**URH2 (Probable uridine nucleosidase 2) in Oryza sativa**

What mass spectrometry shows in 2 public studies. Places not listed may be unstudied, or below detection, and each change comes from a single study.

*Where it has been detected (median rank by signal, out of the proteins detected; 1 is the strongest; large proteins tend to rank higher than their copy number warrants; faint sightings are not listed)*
* leaf (Oryza sativa with Magnaporthe oryzae) | rank 890 of 2300 (1 study)
* seed | rank 1600 of 6000 (1 study)

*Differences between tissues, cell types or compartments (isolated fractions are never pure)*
* seed vs leaf, in Oryza sativa: 2.2× higher (n=3)